== Gallus gallus PSMB3, Proteasome subunit beta ==

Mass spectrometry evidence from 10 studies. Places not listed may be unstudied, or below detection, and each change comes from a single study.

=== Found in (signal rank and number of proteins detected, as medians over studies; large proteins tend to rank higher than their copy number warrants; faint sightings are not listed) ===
- chondrogenic micromass culture | no. 500 of 5900 (1 study)
- midbrain | no. 770 of 5800 (1 study)
- DT40 cells | no. 990 of 5100 (2 studies, 480 to 1500)
- breast muscle | no. 520 of 1300 (1 study)
- brain | no. 1200 of 6300 (1 study)
- liver | no. 1200 of 5300 (1 study)
- bursa of Fabricius (Gallus gallus with Reticuloendotheliosis virus) | no. 1900 of 5600 (1 study)
- embryonic fibroblasts | no. 1500 of 2300 (1 study)

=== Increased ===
- chondrogenic micromass cultures from chicken embryonic limb bud chondroprogenitor cells | day 15 vs day 1 of chondrogenic culture | 1.6x (n=3)
- chondrogenic micromass cultures from chicken embryonic limb bud chondroprogenitor cells | day 6 vs day 1 of chondrogenic culture | 1.7x (n=3)

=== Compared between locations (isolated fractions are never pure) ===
- Gallus gallus embryo cells | migrasomes (trypsin) vs cell body | 1.3x lower (n=2)